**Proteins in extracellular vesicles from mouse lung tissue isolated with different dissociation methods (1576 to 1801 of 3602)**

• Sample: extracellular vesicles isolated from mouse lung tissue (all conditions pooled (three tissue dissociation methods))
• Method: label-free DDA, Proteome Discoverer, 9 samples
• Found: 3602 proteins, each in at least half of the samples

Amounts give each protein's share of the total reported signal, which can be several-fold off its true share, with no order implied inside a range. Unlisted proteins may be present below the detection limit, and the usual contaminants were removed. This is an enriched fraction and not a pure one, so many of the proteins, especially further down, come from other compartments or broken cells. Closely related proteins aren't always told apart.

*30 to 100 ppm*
• Abcf2 (ATP-binding cassette sub-family F member 2) [Q99LE6]
• Acad8 (Isobutyryl-CoA dehydrogenase, mitochondrial) [Q9D7B6]
• Acap2 (Arf-GAP with coiled-coil, ANK repeat and PH domain-containing protein 2) [Q6ZQK5]
• Acat2 (Acetyl-CoA acetyltransferase, cytosolic) [Q8CAY6]
• Acox3 (Peroxisomal acyl-coenzyme A oxidase 3) [Q9EPL9]
• Actr1b (Beta-centractin) [Q8R5C5]
• Adipoq (Adiponectin) [Q60994]
• Adsl (Adenylosuccinate lyase) [P54822]
• Agr3 (Anterior gradient protein 3) [Q8R3W7]
• Aifm2 (Ferroptosis suppressor protein 1) [Q8BUE4]
• Ak2 (Adenylate kinase 2, mitochondrial) [Q9WTP6]
• Aldh16a1 (Aldehyde dehydrogenase family 16 member A1) [Q571I9]
• Alg10b (Dol-P-Glc:Glc(2)Man(9)GlcNAc(2)-PP-Dol alpha-1,2-glucosyltransferase) [Q3UGP8]
• Anapc5 (Anaphase-promoting complex subunit 5) [Q8BTZ4]
• Anxa8 (Annexin A8) [O35640]
• Arhgap5 (Rho GTPase-activating protein 5) [P97393]
• Art4 (Ecto-ADP-ribosyltransferase 4) [Q9CRA0]
• Arxes2 (Adipocyte-related X-chromosome expressed sequence 2) [C0HK80]
• Atl2 (Atlastin-2) [Q6PA06]
• Atp6v1d (V-type proton ATPase subunit D) [P57746]
• Atp7b (Copper-transporting ATPase 2) [Q64446]
• Aup1 (Lipid droplet-regulating VLDL assembly factor AUP1) [P70295]
• Blmh (Bleomycin hydrolase) [Q8R016]
• Bpnt1 (3'(2'),5'-bisphosphate nucleotidase 1) [Q9Z0S1]
• Brcc3 (Lys-63-specific deubiquitinase BRCC36) [P46737]
• Capn5 (Calpain-5) [O08688]
• Casp6 (Caspase-6) [O08738]
• Cd48 (CD48 antigen) [P18181]
• Cdc42bpb (Serine/threonine-protein kinase MRCK beta) [Q7TT50]
• Chid1 (Chitinase domain-containing protein 1) [Q922Q9]
• Chmp2a (Charged multivesicular body protein 2a) [Q9DB34]
• Chp1 (Calcineurin B homologous protein 1) [P61022]
• Cluh (Clustered mitochondria protein homolog) [Q5SW19]
• Cmpk1 (UMP-CMP kinase) [Q9DBP5]
• Col6a6 (Collagen alpha-6(VI) chain) [Q8C6K9]
• Cope (Coatomer subunit epsilon) [O89079]
• Copg2 (Coatomer subunit gamma-2) [Q9QXK3]
• Cops6 (COP9 signalosome complex subunit 6) [O88545]
• Cpq (Carboxypeptidase Q) [Q9WVJ3]
• Crlf3 (Cytokine receptor-like factor 3) [Q9Z2L7]
• Csk (Tyrosine-protein kinase CSK) [P41241]
• Csnk1a1 (Casein kinase I isoform alpha) [Q8BK63]
• Csnk2a2 (Casein kinase II subunit alpha') [O54833]
• Ctsh (Pro-cathepsin H) [P49935]
• Cxcl15 (C-X-C motif chemokine 15) [Q9WVL7]
• Cxcr4 (C-X-C chemokine receptor type 4) [P70658]
• Cyb5d2 (Neuferricin) [Q5SSH8]
• Cybb (NADPH oxidase 2) [Q61093]
• Daglb (Diacylglycerol lipase-beta) [Q91WC9]
• Dctn3 (Dynactin subunit 3) [Q9Z0Y1]
• Ddx1 (ATP-dependent RNA helicase DDX1) [Q91VR5]
• Ddx19a (ATP-dependent RNA helicase DDX19A) [Q61655]
• Dennd3 (DENN domain-containing protein 3) [A2RT67]
• Dock8 (Dedicator of cytokinesis protein 8) [Q8C147]
• Dpagt1 (UDP-N-acetylglucosamine--dolichyl-phosphate N-acetylglucosaminephosphotransferase) [P42867]
• Echs1 (Enoyl-CoA hydratase, mitochondrial) [Q8BH95]
• Edc4 (Enhancer of mRNA-decapping protein 4) [Q3UJB9]
• Eftud2 (116 kDa U5 small nuclear ribonucleoprotein component) [O08810]
• Egfl7 (Epidermal growth factor-like protein 7) [Q9QXT5]
• Egfr (Epidermal growth factor receptor) [Q01279]
• Eif3m (Eukaryotic translation initiation factor 3 subunit M) [Q99JX4]
• Elmo2 (Engulfment and cell motility protein 2) [Q8BHL5]
• Eml4 (Echinoderm microtubule-associated protein-like 4) [Q3UMY5]
• Enpp4 (Bis(5'-adenosyl)-triphosphatase enpp4) [Q8BTJ4]
• Eogt (EGF domain-specific O-linked N-acetylglucosamine transferase) [Q8BYW9]
• Epb41 (Protein 4.1) [P48193]
• Ephb3 (Ephrin type-B receptor 3) [P54754]
• Ergic2 (Endoplasmic reticulum-Golgi intermediate compartment protein 2) [Q9CR89]
• Etf1 (Eukaryotic peptide chain release factor subunit 1) [Q8BWY3]
• Fbln1 (Fibulin-1) [Q08879]
• Fga (Fibrinogen alpha chain) [E9PV24]
• Fhip1b (FHF complex subunit HOOK-interacting protein 1B) [Q3U2I3]
• Fkbp11 (Peptidyl-prolyl cis-trans isomerase FKBP11) [Q9D1M7]
• Fnbp1l (Formin-binding protein 1-like) [Q8K012]
• Fut8 (Alpha-(1,6)-fucosyltransferase) [Q9WTS2]
• Galk2 (N-acetylgalactosamine kinase) [Q68FH4]
• Gbp2 (Guanylate-binding protein 2) [Q9Z0E6]
• Gbp7 (Guanylate-binding protein 7) [Q91Z40]
• Gcat (2-amino-3-ketobutyrate coenzyme A ligase, mitochondrial) [O88986]
• Gdi1 (Rab GDP dissociation inhibitor alpha) [P50396]
• Ggcx (Vitamin K-dependent gamma-carboxylase) [Q9QYC7]
• Glipr2 (Golgi-associated plant pathogenesis-related protein 1) [Q9CYL5]
• Glod4 (Glyoxalase domain-containing protein 4) [Q9CPV4]
• Glul (Glutamine synthetase) [P15105]
• Gmfb (Glia maturation factor beta) [Q9CQI3]
• Gmps (GMP synthase [glutamine-hydrolyzing]) [Q3THK7]
• Gng11 (Guanine nucleotide-binding protein G(I)/G(S)/G(O) subunit gamma-11) [P61953]
• Golim4 (Golgi integral membrane protein 4) [Q8BXA1]
• Gps1 (COP9 signalosome complex subunit 1) [Q99LD4]
• Grb2 (Growth factor receptor-bound protein 2) [Q60631]
• Gzma (Granzyme A) [P11032]
• Hcfc1 (Host cell factor 1) [Q61191]
• Hck (Tyrosine-protein kinase HCK) [P08103]
• Herc4 (Probable E3 ubiquitin-protein ligase HERC4) [Q6PAV2]
• Hibch (3-hydroxyisobutyryl-CoA hydrolase, mitochondrial) [Q8QZS1]
• Hspa9 (Stress-70 protein, mitochondrial) [P38647]
• Hspe1 (10 kDa heat shock protein, mitochondrial) [Q64433]
• Hykk (Hydroxylysine kinase) [Q5U5V2]
• Iah1 (Isoamyl acetate-hydrolyzing esterase 1 homolog) [Q9DB29]
• Ifi35 (Interferon-induced 35 kDa protein homolog) [Q9D8C4]
• Il6st (Interleukin-6 receptor subunit beta) [Q00560]
• Ivd (Isovaleryl-CoA dehydrogenase, mitochondrial) [Q9JHI5]
• Lap3 (Cytosol aminopeptidase) [Q9CPY7]
• Lifr (Leukemia inhibitory factor receptor) [P42703]
• Lmna (Prelamin-A/C) [P48678]
• Lpar1 (Lysophosphatidic acid receptor 1) [P61793]
• Lypla2 (Acyl-protein thioesterase 2) [Q9WTL7]
• Mapkapk2 (MAP kinase-activated protein kinase 2) [P49138]
• Mat2a (S-adenosylmethionine synthase isoform type-2) [Q3THS6]
• Mboat2 (Membrane-bound glycerophospholipid O-acyltransferase 2) [Q8R3I2]
• Mccc1 (Methylcrotonoyl-CoA carboxylase subunit alpha, mitochondrial) [Q99MR8]
• Mob2 (MOB kinase activator 2) [Q8VI63]
• Mpo (Myeloperoxidase) [P11247]
• Mpp1 (55 kDa erythrocyte membrane protein) [P70290]
• Mri1 (Methylthioribose-1-phosphate isomerase) [Q9CQT1]
• Mtch1 (Mitochondrial carrier homolog 1) [Q791T5]
• Mtch2 (Mitochondrial carrier homolog 2) [Q791V5]
• Muc4 (Mucin-4) [Q8JZM8]
• Myl4 (Myosin light chain 4) [P09541]
• Nans (N-acetylneuraminate-9-phosphate synthase) [Q99J77]
• Nap1l1 (Nucleosome assembly protein 1-like 1) [P28656]
• Nars1 (Asparagine--tRNA ligase, cytoplasmic) [Q8BP47]
• Ndrg2 (Protein NDRG2) [Q9QYG0]
• Ndufa10 (NADH dehydrogenase [ubiquinone] 1 alpha subcomplex subunit 10, mitochondrial) [Q99LC3]
• Ndufs3 (NADH dehydrogenase [ubiquinone] iron-sulfur protein 3, mitochondrial) [Q9DCT2]
• Nek7 (Serine/threonine-protein kinase Nek7) [Q9ES74]
• Nid2 (Nidogen-2) [O88322]
• Nploc4 (Nuclear protein localization protein 4 homolog) [P60670]
• Npr1 (Atrial natriuretic peptide receptor 1) [P18293]
• Nrbp2 (Nuclear receptor-binding protein 2) [Q91V36]
• Nsun2 (RNA cytosine C(5)-methyltransferase NSUN2) [Q1HFZ0]
• Osbpl6 (Oxysterol-binding protein-related protein 6) [Q8BXR9]
• P10404 (MLV-related proviral Env polyprotein)
• P2rx7 (P2X purinoceptor 7) [Q9Z1M0]
• Park7 (Parkinson disease protein 7 homolog) [Q99LX0]
• Pcbp1 (Poly(rC)-binding protein 1) [P60335]
• Pccb (Propionyl-CoA carboxylase beta chain, mitochondrial) [Q99MN9]
• Pcolce (Procollagen C-endopeptidase enhancer 1) [Q61398]
• Pdcd10 (Programmed cell death protein 10) [Q8VE70]
• Pdcl3 (Phosducin-like protein 3) [Q8BVF2]
• Pdlim1 (PDZ and LIM domain protein 1) [O70400]
• Pdxk (Pyridoxal kinase) [Q8K183]
• Pgs1 (CDP-diacylglycerol--glycerol-3-phosphate 3-phosphatidyltransferase, mitochondrial) [Q8BHF7]
• Phb1 (Prohibitin 1) [P67778]
• Phex (Phosphate-regulating neutral endopeptidase PHEX) [P70669]
• Pigu (GPI-anchor transamidase component PIGU) [Q8K358]
• Pik3r4 (Phosphoinositide 3-kinase regulatory subunit 4) [Q8VD65]
• Pip4k2c (Phosphatidylinositol 5-phosphate 4-kinase type-2 gamma) [Q91XU3]
• Pitpnb (Phosphatidylinositol transfer protein beta isoform) [P53811]
• Plcg1 (1-phosphatidylinositol 4,5-bisphosphate phosphodiesterase gamma-1) [Q62077]
• Plod2 (Procollagen-lysine,2-oxoglutarate 5-dioxygenase 2) [Q9R0B9]
• Plxna4 (Plexin-A4) [Q80UG2]
• Pofut1 (GDP-fucose protein O-fucosyltransferase 1) [Q91ZW2]
• Pofut2 (GDP-fucose protein O-fucosyltransferase 2) [Q8VHI3]
• Poglut1 (Protein O-glucosyltransferase 1) [Q8BYB9]
• Polr2e (DNA-directed RNA polymerases I, II, and III subunit RPABC1) [Q80UW8]
• Polr2h (DNA-directed RNA polymerases I, II, and III subunit RPABC3) [Q923G2]
• Ppp2r2a (Serine/threonine-protein phosphatase 2A 55 kDa regulatory subunit B alpha isoform) [Q6P1F6]
• Ppp2r5e (Serine/threonine-protein phosphatase 2A 56 kDa regulatory subunit epsilon isoform) [Q61151]
• Prune1 (Exopolyphosphatase PRUNE1) [Q8BIW1]
• Psmb9 (Proteasome subunit beta type-9) [P28076]
• Psmd14 (26S proteasome non-ATPase regulatory subunit 14) [O35593]
• Psmd5 (26S proteasome non-ATPase regulatory subunit 5) [Q8BJY1]
• Ptdss2 (Phosphatidylserine synthase 2) [Q9Z1X2]
• Ptpn14 (Tyrosine-protein phosphatase non-receptor type 14) [Q62130]
• Pygl (Glycogen phosphorylase, liver form) [Q9ET01]
• Rab21 (Ras-related protein Rab-21) [P35282]
• Rab5b (Ras-related protein Rab-5B) [P61021]
• Rabl2 (Rab-like protein 2A) [E9Q9D5]
• Rabl6 (Rab-like protein 6) [Q5U3K5]
• Ranbp9 (Ran-binding protein 9) [P69566]
• Rars1 (Arginine--tRNA ligase, cytoplasmic) [Q9D0I9]
• Rdh14 (Retinol dehydrogenase 14) [Q9ERI6]
• Rftn2 (Raftlin-2) [Q8CHX7]
• Ric8a (Chaperone Ric-8A) [Q3TIR3]
• Rpl12 (Large ribosomal subunit protein uL11) [P35979]
• Rpl17 (Large ribosomal subunit protein uL22) [Q9CPR4]
• Rpl36a (Large ribosomal subunit protein eL42) [P83882]
• Rps18 (Small ribosomal subunit protein uS13) [P62270]
• Rps7 (Small ribosomal subunit protein eS7) [P62082]
• Rps8 (Small ribosomal subunit protein eS8) [P62242]
• Rusf1 (RUS family member 1) [Q91W34]
• Sae1 (SUMO-activating enzyme subunit 1) [Q9R1T2]
• Sar1b (Small COPII coat GTPase SAR1B) [Q9CQC9]
• Serinc3 (Serine incorporator 3) [Q9QZI9]
• Sf3b1 (Splicing factor 3B subunit 1) [Q99NB9]
• Smarcc2 (SWI/SNF complex subunit SMARCC2) [Q6PDG5]
• Snrnp70 (U1 small nuclear ribonucleoprotein 70 kDa) [Q62376]
• Snrpb (Small nuclear ribonucleoprotein-associated protein B) [P27048]
• Spata18 (Mitochondria-eating protein) [Q0P557]
• Srsf2 (Serine/arginine-rich splicing factor 2) [Q62093]
• Supt16h (FACT complex subunit SPT16) [Q920B9]
• Svil (Supervillin) [Q8K4L3]
• Syngr1 (Synaptogyrin-1) [O55100]
• Tapbpl (Tapasin-related protein) [Q8VD31]
• Tardbp (TAR DNA-binding protein 43) [Q921F2]
• Tgfbr2 (TGF-beta receptor type-2) [Q62312]
• Tmed1 (Transmembrane emp24 domain-containing protein 1) [Q3V009]
• Tmem120a (Transmembrane protein 120A) [Q8C1E7]
• Tmem163 (Transmembrane protein 163) [Q8C996]
• Tmem176b (Transmembrane protein 176B) [Q9R1Q6]
• Tmem41b (Transmembrane protein 41B) [Q8K1A5]
• Tmem87a (Transmembrane protein 87A) [Q8BXN9]
• Tmem9b (Transmembrane protein 9B) [Q9JJR8]
• Tmod3 (Tropomodulin-3) [Q9JHJ0]
• Tor4a (Torsin-4A) [Q8BH02]
• Tprg1l (Tumor protein p63-regulated gene 1-like protein) [Q9DBS2]
• Trappc11 (Trafficking protein particle complex subunit 11) [B2RXC1]
• Trappc12 (Trafficking protein particle complex subunit 12) [Q8K2L8]
• Tspan6 (Tetraspanin-6) [O70401]
• Ube2l3 (Ubiquitin-conjugating enzyme E2 L3) [P68037]
• Vcam1 (Vascular cell adhesion protein 1) [P29533]
• Vcan (Versican core protein) [Q62059]
• Vdac3 (Non-selective voltage-gated ion channel VDAC3) [Q60931]
• Vps26a (Vacuolar protein sorting-associated protein 26A) [P40336]
• Vps26b (Vacuolar protein sorting-associated protein 26B) [Q8C0E2]
• Vps35l (VPS35 endosomal protein-sorting factor-like) [Q8BWQ6]
• Vps4a (Vacuolar protein sorting-associated protein 4A) [Q8VEJ9]
• Vps51 (Vacuolar protein sorting-associated protein 51 homolog) [Q3UVL4]
• Wasf2 (Actin-binding protein WASF2) [Q8BH43]
• Wdr11 (WD repeat-containing protein 11) [Q8K1X1]
• Wdr81 (WD repeat-containing protein 81) [Q5ND34]
• Wdr82 (WD repeat-containing protein 82) [Q8BFQ4]
• Wwp1 (NEDD4-like E3 ubiquitin-protein ligase WWP1) [Q8BZZ3]
• Xpnpep1 (Xaa-Pro aminopeptidase 1) [Q6P1B1]
• Zdhhc17 (Palmitoyltransferase ZDHHC17) [Q80TN5]